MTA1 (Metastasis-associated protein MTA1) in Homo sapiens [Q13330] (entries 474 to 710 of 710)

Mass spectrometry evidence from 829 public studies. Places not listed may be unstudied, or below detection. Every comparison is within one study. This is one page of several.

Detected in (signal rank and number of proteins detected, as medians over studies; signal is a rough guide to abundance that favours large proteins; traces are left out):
KURAMOCHI cells: no. 3200 of 5100 (1 study)
IMR-90 cells: no. 3900 of 7500 (1 study)
left ventricle: no. 3200 of 5000 (1 study)
pericytes (Homo sapiens with Severe acute respiratory syndrome coronavirus 2): no. 3700 of 6500 (1 study)
GAMG cells: no. 3800 of 7000 (2 studies, 3500 to 4100)
CaOV3 cells: no. 3200 of 5000 (1 study)
OE33 cells: no. 3400 of 5500 (1 study)
Burkitt lymphoma tumor: no. 3200 of 4900 (1 study)
VL-17A cells: no. 3600 of 6100 (1 study)
kidney tubules: no. 3300 of 5000 (1 study)
synovial membrane: no. 3900 of 7000 (1 study)
iPSC-derived macrophages: no. 4500 of 9100 (1 study)
T24 cells: no. 3600 of 5700 (3 studies, 1900 to 3700)
synovial fibroblasts: no. 3600 of 6000 (1 study)
jejunal enteroids: no. 3900 of 6700 (1 study)
pancreatic islets: no. 4000 of 6900 (1 study)
ES-2 cells: no. 3400 of 4800 (1 study)
aortic smooth muscle cells: no. 3500 of 5300 (1 study)
granulosa cells: no. 3500 of 5200 (2 studies, 3000 to 4000)
pelvis bone marrow: no. 3600 of 5500 (1 study)
proximal tubular epithelial cells: no. 4000 of 6400 (1 study)
bone marrow mesenchymal stromal cells: no. 3800 of 5800 (1 study)
NCI-H1975 cells: no. 4500 of 7900 (1 study)
metastatic pancreatic ductal adenocarcinoma tumor: no. 4200 of 7000 (1 study)
pelvis: no. 3700 of 5400 (1 study)
dermal fibroblasts: no. 4100 of 6400 (3 studies, 2500 to 4300)
esophagus: no. 3900 of 6000 (1 study)
AsPC-1 cells: no. 4200 of 6700 (1 study)
pancreas: no. 4100 of 6400 (2 studies, 3700 to 4400)
choroid plexus organoids: no. 4100 of 6300 (1 study)
MFM223 and MDA-MB-231 cells: no. 4300 of 6900 (1 study)
white matter: no. 4300 of 6900 (1 study)
vertebra: no. 4000 of 5700 (1 study)
A549-ACE2 cells (Homo sapiens with Severe acute respiratory syndrome-related coronavirus): no. 4000 of 5700 (1 study)
RCC4 cells: no. 4200 of 6300 (1 study)
lung adenocarcinoma cells: no. 4600 of 7100 (2 studies, 3300 to 5900)
prostate cancer organoids: no. 4600 of 7100 (1 study)
kidney tubulointerstitium: no. 4700 of 6800 (1 study)

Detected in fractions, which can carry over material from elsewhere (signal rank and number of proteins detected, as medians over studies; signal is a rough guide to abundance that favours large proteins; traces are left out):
RPE1 cells, chromatin: no. 230 of 4600 (1 study)
HEK293F cells, nucleus: no. 320 of 5100 (1 study)
HEK293 cells, chromatin: no. 330 of 4500 (1 study)
HEK293 cells, polysome fractions 11-20: no. 240 of 2300 (1 study)
fibroblasts, nucleus (Homo sapiens with Murine respirovirus): no. 460 of 6600 (1 study)
fibroblasts, nucleus: no. 470 of 6600 (1 study)
KBM-7 cells, chromatin: no. 420 of 3200 (1 study)
HEK293 cells, polysome fractions 9-10: no. 600 of 2900 (1 study)
fetal cortex cerebroids, soluble ECM fraction: no. 600 of 2800 (1 study)
SU-DHL-5 cells, chromatin: no. 680 of 3400 (1 study)
HEK293T cells, microsomes: no. 1000 of 6400 (1 study)
Jurkat cells, extracellular vesicles: no. 770 of 3600 (1 study)
ARH-77 cells, cell surface: no. 650 of 2500 (1 study)
foreskin fibroblasts, nucleus: no. 890 of 4500 (1 study)
kidney organoids, cellular fraction: no. 900 of 4100 (1 study)
HEK293T cells, REEP5-positive ER membrane vesicles: no. 860 of 3700 (1 study)
Huh7 cells, nucleus: no. 940 of 4200 (1 study)
HEK293 cells, Sarkosyl-soluble fraction: no. 880 of 3300 (1 study)
HEK293 cells, nucleoplasm: no. 940 of 3700 (2 studies, 860 to 1000)
HCT116 cells, nucleus: no. 980 of 3700 (2 studies, 700 to 1300)
naive pluripotent stem cells, chromatin: no. 1200 of 5600 (1 study)

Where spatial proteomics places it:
nucleus: NCI-H1975 cells, U2OS cells, HEK293 cells, SGBS preadipocytes, iNeurons
chromatin: U2OS cells, CFBE41o- cells, A549 cells
nucleus, including speckles: HCC827 cells, MCF7 cells, NCI-H322 cells, U251 cells

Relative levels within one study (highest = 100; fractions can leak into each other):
biliary tract cancer cell lines 100, bone cancer cell lines 95, soft tissue cancer cell lines 93, endometrium cancer cell lines 76, down to kidney cancer cell lines 39
HCC1187 cells 100, LCC2 cells 85, MCF7 cells 84, HCC1569 cells 61, down to SK-BR-3 cells 44
MDA-MB-453 cells 100, HCC2157 cells 70, BT-549 cells 59, HCC1599 cells 58, down to HCC1937 cells 39
embryoid bodies 100, induced pluripotent stem cells 88, foreskin fibroblasts 41
induced pluripotent stem cells 100, RKO cells 62, HT-29 cells 45
KG-1a cells 100, Kasumi-1 cells 76, ME-1 cells 65, NB4 cells 63, down to SKM-1 cells 27
RPMI-7951 cells 100, A375 cells 86, G-361 cells 67, SH-4 cells 53, down to SK-MEL-1 cells 12
BE-13 cells 100, PEER cells 74, ALL-PO cells 73, MOLT-4 cells 72, down to COG-LL-402h cells 32
SU.86.86 cells 100, COR-L24 cells 92, KYSE-270 cells 82, TT cells 47
embryonic stem cells 100, 2102Ep cells 24
induced pluripotent stem cells 100, HUVEC 25, iPSC-derived endothelial cells 25
HCT116 cells 100, HEK293T cells 92, RPE1 cells 48, U2OS cells 30
Hep3B cells 100, SNU-182 cells 83, HepG2 cells 66, HuH-6 cells 55, down to HLE cells 30
MCF7 cells 100, NCI-H2030 cells 86, SK-MEL-147 cells 81, SK-MEL-2 cells 70, down to A431 cells 40
MIA PaCa-2 cells 100, SW1990 cells 72, HPAC cells 65, PANC-1 cells 23, down to AsPC-1 cells 16
Hep3B cells 100, SNU-182 cells 83, HepG2 cells 66, Huh-6 cells 55, down to HLE cells 30
fractions of neural stem cells: nucleus 100, whole 20, cytosol 7

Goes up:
human 22Rv1 prostate cancer cells vs human RWPE-1 benign prostate epithelial cells | 22Rv1 prostate cancer cells vs benign RWPE-1 cells, both in MEM | 2× (n=3)
human A549 cells with doxycycline-induced expression of a V5-tagged protein | interferon alpha (500 U/mL, 16 h) vs untreated, in eGFP-expressing cells | 1.6× (n=3)
human clear cell renal cell carcinoma (ccRCC) cell line cells | STBD1 siRNA knockdown vs control siRNA | 1.8× (n=3)
mitochondria isolated from human HEK293 cells | YME1L siRNA vs control siRNA, in wild type | 1.7× (n=3)
human HT-29 colorectal adenocarcinoma cells | 25 µM mitragynine (24 h) vs DMSO vehicle | 1.5× (n=5)
human induced pluripotent stem cells 201B7 vs human dermal fibroblasts HDF1388 in culture | iPSC 201B7 vs parental dermal fibroblasts | 4.4× (n=3)
human NGN3-inducible iPSC-derived neurons (NGN3m line) differentiated in culture | day 5 vs day 3 of doxycycline-induced NGN3 differentiation | 1.8× (n=3)
human iPSC-derived (KOLF2.1J) neurons differentiated for 21 days | HSV-1 (MOI 1, 5 days) vs mock infection | 1.7× (n=3)
human Ff-I01 iPSCs differentiated into hepatocyte-like cells in 2D culture | day 7 of differentiation vs day 0 iPSCs | 1.5× (n=3)
liver tissue from patients with hepatocellular carcinoma | hepatocellular carcinoma tumor vs adjacent non-tumor tissue | 1.9× (n=124)
early-stage non-small cell lung cancer tumours | squamous cell carcinoma vs adenocarcinoma | 1.6× (n=32)
early-stage non-small cell lung cancer tumours | large cell carcinoma vs adenocarcinoma | 1.6× (n=22)
early-stage non-small cell lung cancer tumours | large cell neuroendocrine carcinoma vs adenocarcinoma | 2.3× (n=10)
mitochondria isolated from COX4I1-knockout human MOLM-13 leukemia cells | wild-type COX4I1 cDNA vs empty vector | 1.5× (n=3)
human PANC-1 pancreatic cancer cells | P3H1 siRNA vs control siRNA | 2.6× (n=3)
human PC3 prostate cancer cells vs human RWPE-1 benign prostate epithelial cells | PC3 prostate cancer cells vs benign RWPE-1 cells, both in MEM | 1.5× (n=3)
culture supernatant of human U937 cells | TNF plus Smac mimetic plus IDN-6556 (7 h) vs untreated | quantified only in necroptosis 7h (n=4)

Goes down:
human A549 lung adenocarcinoma cells | dexamethasone (1 µM, 48 h) vs untreated | 1.6× (n=4)
human acute myeloid leukaemia cells | TGS1 knockdown vs control shRNA | 1.6× (n=3)
human BT-474 breast cancer cells | trastuzumab-resistant vs parental | 2.7×
differentiated epithelial cells of human colon organoids grown in vitro vs stem cells of human colon organoids grown in vitro | differentiated cells vs stem cells | 1.5× (n=3)
colorectal cancer patient-derived organoid cells expanded in culture | interferon gamma (600 ng/ml, 48 h) vs DMSO vehicle control | 1.5× (n=3)
primary human coronary artery endothelial cells cultured for 7 days | 1% O2 vs 20% O2 for 7 days | 1.8× (n=5)
10-week cortical organoids differentiated from human induced pluripotent stem cells vs human induced pluripotent stem cells (UCLiOO017-A-1 line) | cortical organoids (BrainPhys medium) vs undifferentiated iPSCs | 1.7× (n=3)
human neocortex-derived neuroepithelial stem cell cultures | 90 days of differentiation vs undifferentiated stem cells | 2.7× (n=3)
human H9 embryonic stem cells grown on Matrigel after passage on mouse feeder fibroblasts | DAP5 shRNA knockdown vs non-targeting shRNA | 1.5× (n=4)
patient-derived GNS166 glioma stem cells | 5 µM DDI199 (48 h) vs untreated | 2.8× (n=3)
patient-derived GNS166 glioma stem cells cultured as adherent neural stem cell cultures | 5 µM FRB44 vs untreated | 1.8× (n=4)
patient-derived GNS166 glioma stem cells cultured as adherent neural stem cell cultures | 5 µM FRB56 vs untreated | 2.2× (n=4)
human HEK293 cells | ATP5F1B knockout vs wild type | 1.6× (n=3)
CD34-positive hematopoietic stem cells from mobilized peripheral blood of healthy donors, expanded in vitro | 14 days on 2D polystyrene vs day 0 | 1.8× (n=4)
CD34-positive hematopoietic stem cells from mobilized peripheral blood of healthy donors, expanded in vitro | 14 days on 3D PDMS scaffolds vs day 0 | 1.9× (n=4)
human induced pluripotent stem cells undergoing hepatogenic differentiation | day 12 of hepatogenic differentiation vs day 0 undifferentiated | 4.4× (n=4)
human HepG2 cells | simvastatin (25 µM, 48 h) vs vehicle control | 2.1× (n=3, technical repeats)
human HL-60 acute myeloid leukemia cells | venetoclax-azacitidine resistant subline vs parental | 2.1× (n=4)
human hTERT RPE-1 retinal pigment epithelial cells | ionizing radiation-induced senescence vs proliferating cells | 2.1× (n=4)
human Huh7.5 hepatoma cells transduced with lentivirus | Zika virus infection vs mock, in empty-vector control cells | 1.7× (n=4)
human Huh7.5 hepatoma cells transduced with lentivirus | dengue virus 2 infection vs mock, in empty-vector control cells | 2× (n=5)
induced hepatocytes differentiated from human iPSCs in culture vs human induced pluripotent stem cells | induced hepatocytes vs iPSCs, both control | 2.1× (n=5)
H9 human embryonic stem cells differentiating into induced neurons by NGN2 induction | day 2 vs day 0 of neuronal differentiation | 1.4× (n=2)
H9 human embryonic stem cells differentiating into induced neurons by NGN2 induction | day 4 vs day 0 of neuronal differentiation | 1.5× (n=2)
H9 human embryonic stem cells differentiating into induced neurons by NGN2 induction | day 6 vs day 0 of neuronal differentiation | 1.5× (n=2)
H9 human embryonic stem cells differentiating into induced neurons by NGN2 induction | day 10 vs day 0 of neuronal differentiation | 1.3× (n=2)
H9 human embryonic stem cells differentiating into induced neurons by NGN2 induction | day 12 vs day 0 of neuronal differentiation | 1.3× (n=2)
human iPSC-derived NGN2-induced glial-free excitatory neurons (igNeurons) differentiated from iPSCs | 9 days of differentiation vs undifferentiated iPSCs | 1.8× (n=3)
human iPSC-derived cells carrying doxycycline-inducible NGN2, cultured feeder-free | day 7 of neuronal induction vs undifferentiated iPSCs | 1.6× (n=3)
human iPSC-derived cardiomyocytes | day 60 vs day 5 of maturation, wild type | 2.6× (n=3)
human iPSC-derived cardiomyocytes | day 60 vs day 5 of maturation, cTnC D65A mutant | 2.5× (n=3)
human iPSC-derived endothelial cells vs human induced pluripotent stem cells | iPSC-derived endothelial cells (day 21) vs undifferentiated iPSCs | 3.8× (n=3)
human induced pluripotent stem cells differentiated into keratinocytes in culture | day 17 of differentiation vs day 0 | 2.4× (n=5)
human KOLF2.1J iPSCs differentiated into neurons in culture | day 14 of neuronal differentiation vs undifferentiated iPSCs | 1.6× (n=5)
human KOLF2.1J iPSCs differentiated into neurons in culture | day 21 of neuronal differentiation vs undifferentiated iPSCs | 1.7× (n=5)
human Ff-I01 iPSCs differentiated into hepatocyte-like cells in 2D culture | day 13 of differentiation vs day 0 iPSCs | 1.8× (n=3)
human Ff-I01 iPSCs differentiated into hepatocyte-like cells in 2D culture | day 17 of differentiation vs day 0 iPSCs | 2.8× (n=2)
human Ff-I01 iPSCs differentiated into hepatocyte-like cells in 2D culture | day 21 of differentiation vs day 0 iPSCs | 3.6× (n=3)
human jejunal enteroids derived from adult stem cells | apical-out suspension culture vs Matrigel culture, both in differentiation medium for 6 days | 8.4× (n=4)
NP-40-soluble proteins of human K562 cells | heat shock (1 h recovery) vs mock shock | 1.3× (n=3)
NP-40-soluble proteins of human K562 cells | heat shock (2 h recovery) vs mock shock | 1.4× (n=3)
human LNCaP cells grown in charcoal-stripped serum medium | 10 nM R1881 vs ethanol vehicle | 2× (n=3)
human MCF-7 breast cancer cells | FGF2 (24 h) vs control | 1.6× (n=3)
human monocyte-derived macrophages | metformin vs no metformin, both with IFN-gamma | 4.6× (n=8)
primary human myotubes differentiated in culture from skeletal muscle myoblasts in serum-free medium | day 10 vs day 1 of differentiation, with IGF1 | 1.9× (n=4)
pancreatic cells differentiated in vitro from human embryonic stem cell line HUES8 | day 59 duct-like organoids vs day 13 pancreatic progenitors | 1.7× (n=3)
human PaTu-8902 pancreatic cancer cells | 5 uM brequinar (7 days) vs DMSO | 1.6× (n=3)
human ReNcell neural stem cells differentiated into neurons | day 8 vs day 0 of neuronal induction, 2D culture | 1.3× (n=2)
human ReNcell neural stem cells differentiated into neurons | day 18 vs day 0 of neuronal induction, 2D culture | 1.3× (n=2)
human ReNcell neural stem cells differentiated into neurons | day 3 vs day 0 of neuronal induction, 3D culture | 1.4× (n=2)
human ReNcell neural stem cells differentiated into neurons | day 8 vs day 0 of neuronal induction, 3D culture | 1.4× (n=2)
human ReNcell neural stem cells differentiated into neurons | day 18 vs day 0 of neuronal induction, 3D culture | 1.3× (n=2)
in vitro differentiated human SGBS adipocytes | 10 µM TBBPA vs DMSO (8 days) | 1.6× (n=4)
human SH-SY5Y neuroblastoma cells | retinoic acid then retinoic acid plus TPA in 3% FBS for 6 days vs undifferentiated | 1.6× (n=3)
PMA-differentiated human THP-1 macrophages vs human THP-1 cells | PMA-differentiated M0 macrophages vs undifferentiated THP-1 monocytes | 1.9× (n=3)
human VL-17A cells (HepG2 derivative overexpressing alcohol dehydrogenase and CYP2E1) | 100 mM ethanol for 48 h vs untreated | 1.7× (n=5)
human WERI-RB1 retinoblastoma cells | etoposide-resistant WERI-ETOR vs parental WERI-RB1 | 1.7× (n=5)
human WI-38 fibroblast cells | aging vs control | 1.7×

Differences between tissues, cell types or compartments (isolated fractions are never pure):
Homo sapiens CD4+ T cells | nucleus vs cytosol, resting cells | 9.2× higher (n=3)
Homo sapiens cultured cells | nucleus vs cytoplasm in mock-infected cells | 9.3× higher (n=4)
Homo sapiens | embryonic stem cells vs foreskin fibroblasts | quantified only in hESCs (n=3)
Homo sapiens | fibroblasts vs iPSCs | 2.1× lower (n=3)
Homo sapiens | foreskin fibroblasts vs H9 embryonic stem cells | 1.3× lower (n=3)
Homo sapiens | foreskin fibroblasts vs HS980 embryonic stem cells | 1.5× lower (n=3)
Homo sapiens foreskin fibroblasts | nuclear vs cytoplasmic fraction, mock-infected | quantified only in Nucleus mock (n=3)
Homo sapiens | immortalized HCMEC/D3 cells vs primary HBMVEC | 2.3× lower (n=3)
Homo sapiens HEK293F cells | nuclear fraction vs cytoplasmic fraction | 13× higher (n=4)
Homo sapiens | HepG2 cells vs PH5CH hepatocytes | 1.6× higher (n=3)
Homo sapiens | HT-29 cells vs iPSCs | 2.1× lower (n=3)
Homo sapiens | HUVECs vs iPSCs | 3.7× lower (n=3)
Homo sapiens iPSC-derived cortical neurons | neurites vs somata, wild-type ZNF804A | 2.1× lower (n=5)
Homo sapiens | KURAMOCHI vs NIHOVCAR3 cells | 1.7× lower (n=6)
sorted cells of the IDH1-mutant astrocytoma-derived line LGG275 after growth factor withdrawal | CD44-negative GLAST-negative oligodendrocyte-like cells vs CD44-positive GLAST-positive astrocyte-like cells | 1.6× higher (n=3)
Homo sapiens | liver sinusoidal endothelial cells vs hepatocytes | 3.5× higher (n=3)
human neural stem cells | nucleus vs whole cell input | 4.9× higher (n=4)
human neural stem cells | nucleus vs cytosol | 13× higher (n=4)
Homo sapiens | RKO cells vs iPSCs | 1.5× lower (n=3)

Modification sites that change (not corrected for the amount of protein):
S386 phosphorylation (Q13330): human BL-2 Burkitt lymphoma cells | 30 min anti-IgM stimulation vs unstimulated, both with DMSO solvent | 1.4× lower (n=2)
S386 phosphorylation (Q13330): human SW-480 colorectal adenocarcinoma cells | LB-100 (4 µM, 12 h) vs untreated | 1.5× higher (n=4)
S449 phosphorylation (Q13330): human RPE1 epithelial cells | DYRK1B-SFB overexpression (doxycycline, 36 h) vs DYRK1B control line | 2.2× higher (n=2)
S449 phosphorylation (Q13330): human RPE-1 retinal pigment epithelial cells | DYRK1A(WT)-SFB overexpression vs parental | 1.9× higher (n=4)
S449 phosphorylation (Q13330): human RPE-1 retinal pigment epithelial cells | kinase-dead DYRK1A(K188R)-SFB vs wild-type DYRK1A-SFB overexpression | 2× lower (n=4)
S449 phosphorylation (Q13330): differentiated human SGBS adipocytes at day 12 | 2 µM rosiglitazone vs solvent control | 1.7× higher (n=4)
S449 phosphorylation (Q13330): differentiated human SGBS adipocytes at day 12 vs human SGBS preadipocytes | differentiated adipocytes (solvent) vs preadipocytes | 9.4× lower (n=4)
S449 phosphorylation (Q13330): human pluripotent stem cells differentiating into cerebral organoids | 4 days vs 0 min of differentiation | 1.3× higher (n=4)
S522 phosphorylation (Q13330): human BL-2 Burkitt lymphoma cells | 30 min anti-IgM stimulation vs unstimulated, both with DMSO solvent | 1.4× higher (n=2)
S522 phosphorylation (Q13330): human Jurkat T cells | activation for 15 min vs unstimulated | 2.8× higher (n=3)
S522 phosphorylation (Q13330): human Jurkat T cells | activation for 6 h vs unstimulated | 5.5× higher (n=3)
S522 phosphorylation (Q13330): human Jurkat T cells | activation for 18 h vs unstimulated | 4.8× higher (n=3)
S522 phosphorylation (Q13330): human retinal pigment epithelial cells | USP7 inhibitor (4 h) vs untreated | 1.6× higher (n=2)
S522 phosphorylation (Q13330): human RPE1 epithelial cells | DYRK1B-SFB overexpression (doxycycline, 36 h) vs DYRK1B control line | 1.8× lower (n=2)
S522 phosphorylation (Q13330): human RPE-1 retinal pigment epithelial cells | DYRK1A(WT)-SFB overexpression vs parental | 1.5× lower (n=4)
S522 phosphorylation (Q13330): human RPE-1 retinal pigment epithelial cells | kinase-dead DYRK1A(K188R)-SFB vs wild-type DYRK1A-SFB overexpression | 1.3× higher (n=4)
S522 phosphorylation (Q13330): human skin-derived mast cells cultured from skin | SCF (30 min) vs untreated | 2× higher (n=3)
S522 phosphorylation (Q13330): human skin-derived mast cells cultured from foreskin tissue | SCF (30 min) vs untreated | 2× higher (n=3)
S522 phosphorylation (Q13330): human pluripotent stem cells differentiating into cerebral organoids | 4 days vs 0 min of differentiation | 1.3× higher (n=4)
S522 phosphorylation (Q13330): human SW837 colorectal cancer cells | MRTX1257 (72 h) vs DMSO | 1.5× lower (n=4)
S558 phosphorylation (Q13330): human PANC-1 pancreatic carcinoma cells | vvDD-IL2 vaccinia virus infection vs mock | 1.9× higher (n=4)
S558 phosphorylation (Q13330): human retinal pigment epithelial cells | okadaic acid vs untreated | 7× higher (n=3)
S562 phosphorylation (Q13330): human PANC-1 pancreatic carcinoma cells | vvDD-IL2 vaccinia virus infection vs mock | 1.8× lower (n=4)
S562 phosphorylation (Q13330): human pluripotent stem cells differentiating into cerebral organoids | 8 days vs 0 min of differentiation | 1.3× lower (n=4)
S562 phosphorylation (Q13330): human SW837 colorectal cancer cells | MRTX1257 (24 h) vs DMSO | 1.7× lower (n=4)
S576 phosphorylation (Q13330): human 5637 bladder cancer cells | hypoxia and glucose deprivation vs normoxia and glucose-replete | 6.6× lower (n=3)
S576 phosphorylation (Q13330): human A549-ACE2 cells | SARS-CoV-2 infection (24 h) vs mock | 2× lower (n=3)
S576 phosphorylation (Q13330): human BL-2 Burkitt lymphoma cells | 30 min anti-IgM stimulation vs unstimulated, both with DMSO solvent | 2.2× lower (n=2)
S576 phosphorylation (Q13330): FACS-sorted erythroid cells from in vitro differentiation of human CD34+ hematopoietic stem and progenitor cells | orthochromatic stage vs polychromatophilic stage | 6.3× lower (n=4)
S576 phosphorylation (Q13330): human NCI-H358 lung cancer cells | MRTX1257 (24 h) vs DMSO | 2.1× lower (n=4)
S576 phosphorylation (Q13330): human HCT116 cells | Salmonella infection (30 min) vs uninfected | 3.5× lower (n=3)
S576 phosphorylation (Q13330): human HCT116 cells | Salmonella infection (2 h) vs uninfected | 2.7× lower (n=3)
S576 phosphorylation (Q13330): human MIA PaCa-2 pancreatic cancer cells | MRTX1257 (24 h) vs DMSO | 2.7× lower (n=4)
S576 phosphorylation (Q13330): human OVCAR5 ovarian cancer cells | cisplatin for 24 h vs untreated, V5 control cells | 1.6× lower (n=4)
S576 phosphorylation (Q13330): human PANC-1 pancreatic carcinoma cells | vvDD-IL2 vaccinia virus infection vs mock | 1.5× lower (n=4)
S576 phosphorylation (Q13330): human pancreatic ductal adenocarcinoma cells | copanlisib (24 h) vs vehicle control (24 h) | 2.2× lower (n=3)
S576 phosphorylation (Q13330): human pancreatic ductal adenocarcinoma cells | copanlisib plus subasumstat (24 h) vs vehicle control (24 h) | 2.1× lower (n=3)
S576 phosphorylation (Q13330): human RPE1 epithelial cells | DYRK1B-SFB overexpression (doxycycline, 36 h) vs DYRK1B control line | 2.4× lower (n=2)
S576 phosphorylation (Q13330): human skin-derived mast cells cultured from skin | SCF (30 min) vs untreated | 1.6× lower (n=3)
S576 phosphorylation (Q13330): human skin-derived mast cells cultured from foreskin tissue | SCF (30 min) vs untreated | 1.6× lower (n=3)
S576 phosphorylation (Q13330): human SW837 colorectal cancer cells | MRTX1257 (24 h) vs DMSO | 1.4× lower (n=4)
S576 phosphorylation (Q13330): human SW837 colorectal cancer cells | MRTX1257 (72 h) vs DMSO | 1.5× lower (n=4)
S576 phosphorylation (Q13330): CMAS knockout THP-1 macrophages stimulated with LPS | lipid-tethered Siglec-9 glycopolypeptide vs vehicle, both with LPS for 5 min | 1.4× lower (n=3)
S576 phosphorylation (Q13330): human U251 glioblastoma cells | 10 µM ALGERNON (72 h) vs untreated | 1.6× higher (n=4)
S639 phosphorylation (Q13330): human BL-2 Burkitt lymphoma cells | 30 min anti-IgM stimulation vs unstimulated, both with DMSO solvent | 2× higher (n=2)
S639 phosphorylation (Q13330): human OVCAR5 ovarian cancer cells | cisplatin for 24 h vs untreated, V5 control cells | quantified only in V5 untreated (n=4)
S639 phosphorylation (Q13330): human OVCAR5 ovarian cancer cells | cisplatin for 24 h vs untreated, V5-CT45 cells | quantified only in CT45 untreated (n=4)
S639 phosphorylation (Q13330): human retinal pigment epithelial cells | USP7 inhibitor (2 h) vs untreated | 1.3× higher (n=3)
S639 phosphorylation (Q13330): human retinal pigment epithelial cells | USP7 inhibitor (4 h) vs untreated | 1.6× higher (n=2)
S639 phosphorylation (Q13330): human retinal pigment epithelial cells | okadaic acid vs untreated | 2× higher (n=3)
T564 phosphorylation (Q13330): human 5637 bladder cancer cells | hypoxia and glucose deprivation vs normoxia and glucose-replete | 4× lower (n=3)
T564 phosphorylation (Q13330): human A549 cells | HBSS starvation (1 h) vs fed DMEM | 1.7× lower (n=6)
T564 phosphorylation (Q13330): human BL-2 Burkitt lymphoma cells | 30 min anti-IgM stimulation vs unstimulated, both with DMSO solvent | 2.1× lower (n=2)
T564 phosphorylation (Q13330): human NCI-H358 lung cancer cells | MRTX1257 (24 h) vs DMSO | 1.6× lower (n=4)
T564 phosphorylation (Q13330): human HCT116 cells | Salmonella infection (30 min) vs uninfected | 3.4× lower (n=3)
T564 phosphorylation (Q13330): human HCT116 cells | Salmonella infection (2 h) vs uninfected | 2.5× lower (n=3)
T564 phosphorylation (Q13330): human Jurkat T cells | activation for 15 min vs unstimulated | 1.6× lower (n=3)
T564 phosphorylation (Q13330): human Jurkat T cells | activation for 6 h vs unstimulated | 1.7× lower (n=3)
T564 phosphorylation (Q13330): human MIA PaCa-2 pancreatic cancer cells | MRTX1257 (24 h) vs DMSO | 2.5× lower (n=4)
T564 phosphorylation (Q13330): human PANC-1 pancreatic carcinoma cells | vvDD-IL2 vaccinia virus infection vs mock | 2.8× lower (n=4)
T564 phosphorylation (Q13330): human RPE-1 retinal pigment epithelial cells | DYRK1A(WT)-SFB overexpression vs parental | 3.1× lower (n=4)
T564 phosphorylation (Q13330): human RPE-1 retinal pigment epithelial cells | kinase-dead DYRK1A(K188R)-SFB vs wild-type DYRK1A-SFB overexpression | 2.9× higher (n=4)
T564 phosphorylation (Q13330): human SW837 colorectal cancer cells | MRTX1257 (24 h) vs DMSO | 2× lower (n=4)
T564 phosphorylation (Q13330): CMAS knockout THP-1 macrophages stimulated with LPS | lipid-tethered Siglec-9 glycopolypeptide vs vehicle, both with LPS for 5 min | 1.9× lower (n=3)